**Cytochrome c oxidase subunit 6b (COX6b-1), Oryza sativa**

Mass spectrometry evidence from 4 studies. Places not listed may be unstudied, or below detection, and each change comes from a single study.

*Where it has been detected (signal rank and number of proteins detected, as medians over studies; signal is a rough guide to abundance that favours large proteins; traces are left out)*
• shoot (Oryza sativa with Rhizoctonia solani)  #1100 of 4300 (1 study)
• shoot  #1200 of 4300 (1 study)
• cultured cells  #910 of 1900 (1 study)
• seedling  #1800 of 4200 (1 study)
• leaf  #3500 of 6200 (1 study)

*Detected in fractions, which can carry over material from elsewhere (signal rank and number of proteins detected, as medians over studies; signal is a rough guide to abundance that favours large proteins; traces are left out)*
• shoot, extracellular vesicles  #350 of 3900 (1 study)
• shoot, extracellular vesicles (Oryza sativa with Rhizoctonia solani)  #350 of 3300 (1 study)

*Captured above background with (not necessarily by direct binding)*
• pull-downs from native extracts of 2-week-old rice seedlings | pull-down from GPX1-overexpressing line vs wild type | 3x (n=3)